Title: Caenorhabditis elegans rps-3 (Small ribosomal subunit protein uS3)

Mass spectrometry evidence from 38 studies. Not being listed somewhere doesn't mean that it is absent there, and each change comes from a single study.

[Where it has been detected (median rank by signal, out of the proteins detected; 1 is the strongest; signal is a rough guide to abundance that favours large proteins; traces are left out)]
* gonad | rank 14 of 2500 (1 study)
* larva | rank 19 of 3300 (1 study)
* intestine | rank 23 of 2100 (1 study)
* L4 larva | rank 39 of 3800 (2 studies, 24 to 54)
* germline | rank 17 of 720 (1 study)
* gravid adult | rank 38 of 3400 (1 study)
* whole body | rank 58 of 4900 (10 studies, middle half 43 to 120)
* whole animal | rank 55 of 4300 (5 studies, 17 to 180)
* embryo | rank 37 of 1900 (1 study)
* adult worm | rank 44 of 2100 (1 study)
* young adult | rank 55 of 3000 (4 studies, 45 to 110)
* dauer larva | rank 56 of 3100 (1 study)
* whole organism | rank 76 of 4100 (6 studies, 48 to 130)
* whole worm | rank 89 of 1400 (1 study)
* whole body (Caenorhabditis elegans with Salmonella enterica) | rank 160 of 320 (1 study)

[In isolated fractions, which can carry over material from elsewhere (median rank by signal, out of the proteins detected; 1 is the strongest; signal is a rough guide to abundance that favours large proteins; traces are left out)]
* whole animal, polysomes | rank 30 of 2900 (1 study)
* whole animal, insoluble fraction | rank 40 of 3900 (1 study)
* L4 larva, mitochondria | rank 51 of 5900 (1 study)
* whole-animal lysate, insoluble fraction | rank 56 of 2700 (1 study)
* whole-animal lysate, soluble fraction | rank 110 of 4000 (1 study)
* larva, soluble fraction | rank 82 of 790 (1 study)

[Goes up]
* L3 larvae (exiting dauer) vs dauer larvae [whole daf-2(e1370) mutant Caenorhabditis elegans larvae]: 2× (n=3)
* added Hsp16.2 vs no added chaperone [insoluble fraction of lysate from non-synchronized hsp-17 deletion Caenorhabditis elegans heated at 37 °C]: 2.7× (n=4)

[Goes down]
* adult day 10 vs adult day 1 [single whole adult Caenorhabditis elegans worms]: 3× (n=10)
* adult day 5 vs adult day 1 [single whole adult Caenorhabditis elegans worms]: 2.9× (n=11)
* day 15 vs day 1 of adulthood, wild type [whole adult C. elegans worms]: 1.9× (n=4)
* adult day 12 vs adult day 2, both control RNAi [whole adult Caenorhabditis elegans worms fed E. coli HT115]: 2× (n=5)

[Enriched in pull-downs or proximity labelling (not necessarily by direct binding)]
* gld-1::gfp mRNA pulldown vs no-target control [RNA pull-downs from UV-crosslinked young adult Caenorhabditis elegans lysates]: 2.1× (n=3)
* gld-1 mRNA pulldown vs no-target control [RNA pull-downs of endogenous transcripts from UV-crosslinked young adult Caenorhabditis elegans N2 lysates]: 6.3× (n=2)
* UV-crosslinked vs non-crosslinked oligo(dT) capture, wild type [oligo(dT) pull-downs from young adult wild-type Caenorhabditis elegans worms]: 11× (n=2)
* UV-crosslinked vs non-crosslinked oligo(dT) capture, vhl-1(ok161) mutant [oligo(dT) pull-downs from young adult vhl-1(ok161) mutant Caenorhabditis elegans worms]: 7.2× (n=2)